# LOC408875, Alpha-crystallin B chain isoform X1 in Apis mellifera

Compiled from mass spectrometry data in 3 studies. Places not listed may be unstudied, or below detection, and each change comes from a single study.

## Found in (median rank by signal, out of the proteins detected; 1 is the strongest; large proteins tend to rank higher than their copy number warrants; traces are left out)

* sperm: no. 160 of 3400 (1 study)
* whole body: no. 120 of 1700 (1 study)
* antenna: no. 110 of 380 (1 study)